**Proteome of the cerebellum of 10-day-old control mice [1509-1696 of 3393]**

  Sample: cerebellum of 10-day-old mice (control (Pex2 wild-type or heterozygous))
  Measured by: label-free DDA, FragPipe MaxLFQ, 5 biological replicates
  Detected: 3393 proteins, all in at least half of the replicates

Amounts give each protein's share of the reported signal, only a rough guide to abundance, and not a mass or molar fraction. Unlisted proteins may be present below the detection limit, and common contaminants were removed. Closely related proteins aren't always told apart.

  Prpf38a – Pre-mRNA-splicing factor 38A [Q4FK66]: 71 ppm
  Uba5 – Ubiquitin-like modifier-activating enzyme 5 [Q8VE47]: 71 ppm
  Rrm1 – Ribonucleoside-diphosphate reductase large subunit [P07742]: 71 ppm
  Clasp1 – CLIP-associating protein 1 [Q80TV8]: 71 ppm
  Pafah1b3 – Platelet-activating factor acetylhydrolase IB subunit alpha1 [Q61205]: 71 ppm
  Ctps1 – CTP synthase 1 [P70698]: 71 ppm
  Psme2 – Proteasome activator complex subunit 2 [P97372]: 71 ppm
  Tmx4 – Thioredoxin-related transmembrane protein 4 [Q8C0L0]: 70 ppm
  Mpi – Mannose-6-phosphate isomerase [Q924M7]: 70 ppm
  Ddx19a – ATP-dependent RNA helicase DDX19A [Q61655]: 70 ppm
  Ube2e3 – Ubiquitin-conjugating enzyme E2 E3 [P52483]: 70 ppm
  Fgg – Fibrinogen gamma chain [Q8VCM7]: 70 ppm
  Iars1 – Isoleucine--tRNA ligase, cytoplasmic [Q8BU30]: 70 ppm
  Aprt – Adenine phosphoribosyltransferase [P08030]: 70 ppm
  Fkbp5 – Peptidyl-prolyl cis-trans isomerase FKBP5 [Q64378]: 70 ppm
  Txndc12 – Thioredoxin domain-containing protein 12 [Q9CQU0]: 70 ppm
  Vcl – Vinculin [Q64727]: 70 ppm
  Gabbr1 – Gamma-aminobutyric acid type B receptor subunit 1 [Q9WV18]: 70 ppm
  Slc6a11 – Sodium- and chloride-dependent GABA transporter 3 [P31650]: 70 ppm
  Csde1 – Cold shock domain-containing protein E1 [Q91W50]: 70 ppm
  Septin8 – Septin-8 [Q8CHH9]: 70 ppm
  Atp6v0d1 – V-type proton ATPase subunit d 1 [P51863]: 70 ppm
  Ktn1 – Kinectin [Q61595]: 70 ppm
  Srrt – Serrate RNA effector molecule homolog [Q99MR6]: 70 ppm
  Baiap2 – BAR/IMD domain-containing adapter protein 2 [Q8BKX1]: 70 ppm
  Alcam – CD166 antigen [Q61490]: 70 ppm
  Tppp3 – Tubulin polymerization-promoting protein family member 3 [Q9CRB6]: 70 ppm
  Tcerg1 – Transcription elongation regulator 1 [Q8CGF7]: 69 ppm
  Iah1 – Isoamyl acetate-hydrolyzing esterase 1 homolog [Q9DB29]: 69 ppm
  Cadm1 – Cell adhesion molecule 1 [Q8R5M8]: 69 ppm
  Acox1 – Peroxisomal acyl-coenzyme A oxidase 1 [Q9R0H0]: 69 ppm
  Qars1 – Glutamine--tRNA ligase [Q8BML9]: 69 ppm
  Paip1 – Polyadenylate-binding protein-interacting protein 1 [Q8VE62]: 69 ppm
  Abhd12 – Lysophosphatidylserine lipase ABHD12 [Q99LR1]: 69 ppm
  Lrrc47 – Leucine-rich repeat-containing protein 47 [Q505F5]: 69 ppm
  Pde4dip – Myomegalin [Q80YT7]: 69 ppm
  Nipsnap3b – Protein NipSnap homolog 3B [Q9CQE1]: 69 ppm
  Hsdl1 – Inactive hydroxysteroid dehydrogenase-like protein 1 [Q8BTX9]: 69 ppm
  Nebl – LIM zinc-binding domain-containing Nebulette [Q9DC07]: 69 ppm
  Ppp1r14c – Protein phosphatase 1 regulatory subunit 14C [Q8R4S0]: 69 ppm
  Rad21 – Double-strand-break repair protein rad21 homolog [Q61550]: 69 ppm
  Sparcl1 – SPARC-like protein 1 [P70663]: 69 ppm
  Pgam5 – Serine/threonine-protein phosphatase PGAM5, mitochondrial [Q8BX10]: 68 ppm
  Prpsap1 – Phosphoribosyl pyrophosphate synthase-associated protein 1 [Q9D0M1]: 68 ppm
  Ncoa5 – Nuclear receptor coactivator 5 [Q91W39]: 68 ppm
  Hibch – 3-hydroxyisobutyryl-CoA hydrolase, mitochondrial [Q8QZS1]: 68 ppm
  App – Amyloid-beta precursor protein [P12023]: 68 ppm
  Nrdc – Nardilysin [Q8BHG1]: 68 ppm
  Amer2 – APC membrane recruitment protein 2 [Q8CCJ4]: 68 ppm
  Pds5b – Sister chromatid cohesion protein PDS5 homolog B [Q4VA53]: 68 ppm
  Cdipt – CDP-diacylglycerol--inositol 3-phosphatidyltransferase [Q8VDP6]: 68 ppm
  Rap1gap2 – Rap1 GTPase-activating protein 2 [Q5SVL6]: 68 ppm
  Mcm3 – DNA replication licensing factor MCM3 [P25206]: 68 ppm
  Mtap – S-methyl-5'-thioadenosine phosphorylase [Q9CQ65]: 68 ppm
  Map4k4 – Mitogen-activated protein kinase kinase kinase kinase 4 [P97820]: 68 ppm
  Atxn2l – Ataxin-2-like protein [Q7TQH0]: 68 ppm
  Armc10 – Armadillo repeat-containing protein 10 [Q9D0L7]: 68 ppm
  Dmxl2 – DmX-like protein 2 [Q8BPN8]: 68 ppm
  Nup93 – Nuclear pore complex protein Nup93 [Q8BJ71]: 68 ppm
  Nln – Neurolysin, mitochondrial [Q91YP2]: 67 ppm
  Rcc1 – Regulator of chromosome condensation [Q8VE37]: 67 ppm
  Slc25a1 – Tricarboxylate transport protein, mitochondrial [Q8JZU2]: 67 ppm
  Pgrmc2 – Membrane-associated progesterone receptor component 2 [Q80UU9]: 67 ppm
  Tspan7 – Tetraspanin-7 [Q62283]: 67 ppm
  Pcyox1l – Prenylcysteine oxidase 1-like [Q8C7K6]: 67 ppm
  Ctnnd2 – Catenin delta-2 [O35927]: 67 ppm
  Farp1 – FERM, ARHGEF and pleckstrin domain-containing protein 1 [F8VPU2]: 67 ppm
  Ufd1 – Ubiquitin recognition factor in ER-associated degradation protein 1 [P70362]: 67 ppm
  Plaa – Phospholipase A-2-activating protein [P27612]: 67 ppm
  Tsg101 – Tumor susceptibility gene 101 protein [Q61187]: 67 ppm
  Nos1 – Nitric oxide synthase 1 [Q9Z0J4]: 66 ppm
  Sgpl1 – Sphingosine-1-phosphate lyase 1 [Q8R0X7]: 66 ppm
  Rps6ka5 – Ribosomal protein S6 kinase alpha-5 [Q8C050]: 66 ppm
  Tbca – Tubulin-specific chaperone A [P48428]: 66 ppm
  Cntnap1 – Contactin-associated protein 1 [O54991]: 66 ppm
  Banf1 – Barrier-to-autointegration factor [O54962]: 66 ppm
  Srsf4 – Serine/arginine-rich splicing factor 4 [Q8VE97]: 66 ppm
  Tm9sf2 – Transmembrane 9 superfamily member 2 [P58021]: 66 ppm
  Clip2 – CAP-Gly domain-containing linker protein 2 [Q9Z0H8]: 66 ppm
  Blvra – Biliverdin reductase A [Q9CY64]: 66 ppm
  P01864 – Ig gamma-2A chain C region secreted form: 66 ppm
  Ak2 – Adenylate kinase 2, mitochondrial [Q9WTP6]: 66 ppm
  Ppp3r1 – Calcineurin subunit B type 1 [Q63810]: 65 ppm
  Ncbp1 – Nuclear cap-binding protein subunit 1 [Q3UYV9]: 65 ppm
  Mtarc2 – Mitochondrial amidoxime reducing component 2 [Q922Q1]: 65 ppm
  Eif5b – Eukaryotic translation initiation factor 5B [Q05D44]: 65 ppm
  Prkra – Interferon-inducible double-stranded RNA-dependent protein kinase activator A [Q9WTX2]: 65 ppm
  Stt3a – Dolichyl-diphosphooligosaccharide--protein glycosyltransferase subunit STT3A [P46978]: 65 ppm
  Ptpn11 – Tyrosine-protein phosphatase non-receptor type 11 [P35235]: 65 ppm
  Drg1 – Developmentally-regulated GTP-binding protein 1 [P32233]: 65 ppm
  Arfgap1 – ADP-ribosylation factor GTPase-activating protein 1 [Q9EPJ9]: 65 ppm
  Flnb – Filamin-B [Q80X90]: 65 ppm
  Pdcd10 – Programmed cell death protein 10 [Q8VE70]: 65 ppm
  Stub1 – E3 ubiquitin-protein ligase CHIP [Q9WUD1]: 65 ppm
  Scaf8 – SR-related and CTD-associated factor 8 [Q6DID3]: 65 ppm
  Itsn1 – Intersectin-1 [Q9Z0R4]: 64 ppm
  Uhrf1 – E3 ubiquitin-protein ligase UHRF1 [Q8VDF2]: 64 ppm
  Rpa1 – Replication protein A 70 kDa DNA-binding subunit [Q8VEE4]: 64 ppm
  Txndc5 – Thioredoxin domain-containing protein 5 [Q91W90]: 64 ppm
  Znf22 – Zinc finger protein 22 [Q9ERU3]: 64 ppm
  Atad1 – Outer mitochondrial transmembrane helix translocase [Q9D5T0]: 64 ppm
  Nrxn3 – Neurexin-3 [Q6P9K9]: 64 ppm
  Fxr2 – RNA-binding protein FXR2 [Q9WVR4]: 64 ppm
  Mat2b – Methionine adenosyltransferase 2 subunit beta [Q99LB6]: 64 ppm
  Acyp2 – Acylphosphatase-2 [P56375]: 64 ppm
  Tnr – Tenascin-R [Q8BYI9]: 64 ppm
  Gcsh – Glycine cleavage system H protein, mitochondrial [Q91WK5]: 64 ppm
  Appl1 – DCC-interacting protein 13-alpha [Q8K3H0]: 64 ppm
  Spcs2 – Signal peptidase complex subunit 2 [Q9CYN2]: 64 ppm
  Pccb – Propionyl-CoA carboxylase beta chain, mitochondrial [Q99MN9]: 64 ppm
  Ogfr – Opioid growth factor receptor [Q99PG2]: 64 ppm
  Apmap – Adipocyte plasma membrane-associated protein [Q9D7N9]: 64 ppm
  Plcb1 – 1-phosphatidylinositol 4,5-bisphosphate phosphodiesterase beta-1 [Q9Z1B3]: 64 ppm
  Nceh1 – Neutral cholesterol ester hydrolase 1 [Q8BLF1]: 63 ppm
  Eif3j1 – Eukaryotic translation initiation factor 3 subunit J-A [Q3UGC7]: 63 ppm
  Arhgap1 – Rho GTPase-activating protein 1 [Q5FWK3]: 63 ppm
  Ccar1 – Cell division cycle and apoptosis regulator protein 1 [Q8CH18]: 63 ppm
  Huwe1 – E3 ubiquitin-protein ligase HUWE1 [Q7TMY8]: 63 ppm
  Rbp1 – Retinol-binding protein 1 [Q00915]: 63 ppm
  Aak1 – AP2-associated protein kinase 1 [Q3UHJ0]: 63 ppm
  Cyria – CYFIP-related Rac1 interactor A [Q8BHZ0]: 63 ppm
  Tial1 – Nucleolysin TIAR [P70318]: 63 ppm
  Ctnna1 – Catenin alpha-1 [P26231]: 63 ppm
  Mcm6 – DNA replication licensing factor MCM6 [P97311]: 63 ppm
  Gna13 – Guanine nucleotide-binding protein subunit alpha-13 [P27601]: 63 ppm
  Bcat1 – Branched-chain-amino-acid aminotransferase, cytosolic [P24288]: 63 ppm
  Pde6d – Retinal rod rhodopsin-sensitive cGMP 3',5'-cyclic phosphodiesterase subunit delta [O55057]: 63 ppm
  Csnk1a1 – Casein kinase I isoform alpha [Q8BK63]: 62 ppm
  Cyth2 – Cytohesin-2 [P63034]: 62 ppm
  Hmox2 – Heme oxygenase 2 [O70252]: 62 ppm
  Rab31 – Ras-related protein Rab-31 [Q921E2]: 62 ppm
  Dcaf7 – DDB1- and CUL4-associated factor 7 [P61963]: 62 ppm
  Slc12a2 – Solute carrier family 12 member 2 [P55012]: 62 ppm
  Agap1 – Arf-GAP with GTPase, ANK repeat and PH domain-containing protein 1 [Q8BXK8]: 62 ppm
  Srsf9 – Serine/arginine-rich splicing factor 9 [Q9D0B0]: 62 ppm
  Baz1b – Tyrosine-protein kinase BAZ1B [Q9Z277]: 62 ppm
  Ostf1 – Osteoclast-stimulating factor 1 [Q62422]: 62 ppm
  Tmem263 – Transmembrane protein 263 [Q9DAM7]: 62 ppm
  Rab3gap2 – Rab3 GTPase-activating protein non-catalytic subunit [Q8BMG7]: 62 ppm
  Chmp5 – Charged multivesicular body protein 5 [Q9D7S9]: 62 ppm
  Trappc3 – Trafficking protein particle complex subunit 3 [O55013]: 62 ppm
  Oxsr1 – Serine/threonine-protein kinase OSR1 [Q6P9R2]: 62 ppm
  Praf2 – PRA1 family protein 2 [Q9JIG8]: 62 ppm
  Tmco1 – Calcium load-activated calcium channel [Q921L3]: 62 ppm
  Pip5k1c – Phosphatidylinositol 4-phosphate 5-kinase type-1 gamma [O70161]: 62 ppm
  Ide – Insulin-degrading enzyme [Q9JHR7]: 62 ppm
  Trio – Triple functional domain protein [Q0KL02]: 62 ppm
  Rae1 – mRNA export factor [Q8C570]: 61 ppm
  Mtcl3 – Microtubule cross-linking factor 3 [Q6NZL0]: 61 ppm
  Lmna – Prelamin-A/C [P48678]: 61 ppm
  Pycr3 – Pyrroline-5-carboxylate reductase 3 [Q9DCC4]: 61 ppm
  Cpe – Carboxypeptidase E [Q00493]: 61 ppm
  Atxn10 – Ataxin-10 [P28658]: 61 ppm
  Plekha6 – Pleckstrin homology domain-containing family A member 6 [Q7TQG1]: 61 ppm
  Cpne1 – Copine-1 [Q8C166]: 61 ppm
  Urod – Uroporphyrinogen decarboxylase [P70697]: 61 ppm
  Leo1 – RNA polymerase-associated protein LEO1 [Q5XJE5]: 61 ppm
  Pdhx – Pyruvate dehydrogenase protein X component, mitochondrial [Q8BKZ9]: 61 ppm
  Zc2hc1a – Zinc finger C2HC domain-containing protein 1A [Q8BJH1]: 61 ppm
  Clvs1 – Clavesin-1 [Q9D4C9]: 60 ppm
  Sh3glb2 – Endophilin-B2 [Q8R3V5]: 60 ppm
  Poldip3 – Polymerase delta-interacting protein 3 [Q8BG81]: 60 ppm
  Inpp1 – Inositol polyphosphate 1-phosphatase [P49442]: 60 ppm
  Ca4 – Carbonic anhydrase 4 [Q64444]: 60 ppm
  Vps4a – Vacuolar protein sorting-associated protein 4A [Q8VEJ9]: 60 ppm
  Ech1 – Delta(3,5)-Delta(2,4)-dienoyl-CoA isomerase, mitochondrial [O35459]: 60 ppm
  Sirpa – Tyrosine-protein phosphatase non-receptor type substrate 1 [P97797]: 60 ppm
  Hdgfl2 – Hepatoma-derived growth factor-related protein 2 [Q3UMU9]: 60 ppm
  Afdn – Afadin [Q9QZQ1]: 60 ppm
  Ythdf1 – YTH domain-containing family protein 1 [P59326]: 60 ppm
  Rnmt – mRNA cap guanine-N(7) methyltransferase [Q9D0L8]: 60 ppm
  Tpm1 – Tropomyosin alpha-1 chain [P58771]: 60 ppm
  Igsf21 – Immunoglobulin superfamily member 21 [Q7TNR6]: 60 ppm
  Slc38a3 – Sodium-coupled neutral amino acid transporter 3 [Q9DCP2]: 60 ppm
  Eci1 – Enoyl-CoA delta isomerase 1, mitochondrial [P42125]: 60 ppm
  Pcnp – PEST proteolytic signal-containing nuclear protein [Q6P8I4]: 60 ppm
  Mtrex – Exosome RNA helicase MTR4 [Q9CZU3]: 59 ppm
  RTRAF – RNA transcription, translation and transport factor protein [Q9CQE8]: 59 ppm
  Hgs – Hepatocyte growth factor-regulated tyrosine kinase substrate [Q99LI8]: 59 ppm
  Msra – Mitochondrial peptide methionine sulfoxide reductase [Q9D6Y7]: 59 ppm
  Aldh18a1 – Delta-1-pyrroline-5-carboxylate synthase [Q9Z110]: 59 ppm
  Eml1 – Echinoderm microtubule-associated protein-like 1 [Q05BC3]: 59 ppm
  Dctn6 – Dynactin subunit 6 [Q9WUB4]: 59 ppm
  Abr – Active breakpoint cluster region-related protein [Q5SSL4]: 59 ppm
  Ppm1h – Protein phosphatase 1H [Q3UYC0]: 59 ppm
  Bpnt2 – Golgi-resident adenosine 3',5'-bisphosphate 3'-phosphatase [Q80V26]: 59 ppm
  Prpsap2 – Phosphoribosyl pyrophosphate synthase-associated protein 2 [Q8R574]: 59 ppm
  Sephs1 – Selenide, water dikinase 1 [Q8BH69]: 59 ppm